# Mus musculus Grip1 Glutamate receptor-interacting protein 1

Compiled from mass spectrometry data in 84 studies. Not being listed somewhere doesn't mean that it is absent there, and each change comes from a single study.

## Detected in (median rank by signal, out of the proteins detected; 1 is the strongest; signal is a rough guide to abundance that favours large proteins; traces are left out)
cortical neurons [no. 1900 of 6000 (5 studies, 1700 to 3400)]
cortical neurons (Mus musculus with West Nile virus) [no. 1800 of 4800 (1 study)]
retina [no. 2000 of 6100 (5 studies, 1600 to 2600)]
spinal cord neural stem cells [no. 1900 of 5400 (1 study)]
primary neurons [no. 2500 of 9200 (1 study)]
NSC-34 cells [no. 2100 of 6300 (1 study)]
embryo head [no. 2500 of 7400 (1 study)]
hippocampal neurons [no. 2500 of 7300 (2 studies, 2200 to 2800)]
prefrontal cortex [no. 2400 of 6200 (3 studies, 2300 to 3800)]
thymus [no. 2800 of 8000 (1 study)]
cerebral cortex [no. 2600 of 6500 (4 studies, 1600 to 4000)]
inhibitory forebrain neurons [no. 2000 of 3800 (1 study)]
cultured hippocampal neurons [no. 2300 of 4400 (1 study)]
hippocampus [no. 2600 of 5300 (15 studies, middle half 2400 to 3100)]
striatum [no. 3000 of 7200 (4 studies, 1900 to 4800)]
neural retina [no. 3100 of 6200 (2 studies, 2700 to 3400)]
pancreatic islets [no. 3700 of 8500 (2 studies, 2100 to 5300)]
cortico-hippocampal neurons [no. 2700 of 3800 (1 study)]
brain [no. 3600 of 6800 (18 studies, middle half 3200 to 3900)]
hypothalamus [no. 3500 of 6200 (2 studies, 3300 to 3800)]
dentate gyrus [no. 3100 of 4700 (1 study)]
thalamus [no. 4300 of 8800 (1 study)]
mini-oocytes [no. 3700 of 6000 (1 study)]
Neuro-2a cells [no. 4200 of 7200 (2 studies, 3800 to 4500)]
kidney [no. 5100 of 11000 (1 study)]
cortical astrocytes [no. 4100 of 6500 (1 study)]
spinal cord stem cell cultures [no. 4500 of 7700 (1 study)]
testis [no. 5000 of 9500 (2 studies, 4700 to 5300)]
embryonic cerebral cortex [no. 4100 of 6200 (2 studies, 3500 to 4700)]
liver [no. 5400 of 11000 (1 study)]
MIN6 cells [no. 5000 of 8300 (1 study)]
posterior presomitic mesoderm [no. 4900 of 7800 (1 study)]
anterior presomitic mesoderm [no. 5400 of 7800 (1 study)]

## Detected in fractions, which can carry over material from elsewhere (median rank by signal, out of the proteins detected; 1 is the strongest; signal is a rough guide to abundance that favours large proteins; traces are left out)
cerebral cortex, synaptoneurosomes [no. 1000 of 8600 (1 study)]
cerebellum, synaptic membranes [no. 640 of 3000 (1 study)]
hippocampus, synaptic membranes [no. 720 of 2900 (1 study)]
striatum, synaptic membranes [no. 760 of 3000 (1 study)]
prefrontal cortex, synaptic membranes [no. 840 of 3100 (1 study)]

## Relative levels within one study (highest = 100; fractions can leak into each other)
brain 100, kidney 36, liver 31
hippocampus 100, olfactory bulb 86, frontal cortex 78, tectum 59, down to cerebellum 24

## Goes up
Elp3 knockout vs control, both with 50 nM rapamycin [mouse EPP2 pancreatic cancer cells with doxycycline-induced Cas9]: 1.9-fold (n=5)
50 nM rapamycin (40 h) vs DMSO in Elp3 knockout cells [mouse EPP2 pancreatic cancer cells with doxycycline-induced Cas9]: 1.9-fold (n=5)
high-pain neuromas vs uninjured intact nerves [sciatic nerve tissue of adult mice]: 1.6-fold (n=6)

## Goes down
4 weeks vs 1 week of age [brain of C57BL/6J mice]: 1.9-fold (n=9)
NHWD870 (4 mg/kg, 3 weeks) vs untreated [testis of six-week-old male C57 mice]: 1.3-fold (n=3)

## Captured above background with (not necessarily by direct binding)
Myc-BirA*-TRIM9 deltaRING pull-down vs Myc-BirA* alone [streptavidin pull-downs of biotinylated proteins from cultured mouse embryonic cortical neurons]: 5.6-fold (n=2)
Myc-BirA*-TRIM67 deltaRING pull-down vs Myc-BirA* alone [streptavidin pull-downs of biotinylated proteins from cultured mouse embryonic cortical neurons]: 3.7-fold (n=2)
β17-mCherry pull-down vs mCherry alone [anti-mCherry immunoprecipitates from lentivirally transduced primary cortical neurons of mouse embryos cultured in vitro]: 3.6-fold (n=4)
β23-mCherry pull-down vs mCherry alone [anti-mCherry immunoprecipitates from lentivirally transduced primary cortical neurons of mouse embryos cultured in vitro]: 3-fold (n=4)
APEX2 labeling vs APEX2-negative control [streptavidin pull-downs from striatum of adult mice with APEX2 expressed in dopaminergic neurons]: quantified only in Str APEX2 (n=4)
Anxa1-Cre APEX2 pull-down vs Cre-negative control, Lrrk2 G2019S vehicle [streptavidin pull-downs of APEX2-biotinylated proteins from the striatum of adult mice with Anxa1-Cre-targeted dopamine axons]: 8.1-fold (n=3)

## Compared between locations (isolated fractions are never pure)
cerebellum vs frontal cortex [Mus musculus]: 3.2-fold lower (n=8)
cTECs vs mTECs [Mus musculus]: 1.4-fold higher (n=3)
kidney vs brain [Mus musculus]: 2.8-fold lower (n=2)
liver vs brain [Mus musculus]: 3.3-fold lower (n=2)

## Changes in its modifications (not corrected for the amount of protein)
T754 phosphorylation (Q925T6): pilocarpine-induced status epilepticus vs mock treatment, both 24 h after, diazepam given to both [hippocampus of adult male C57BL/6N mice]: 1.5-fold higher (n=4)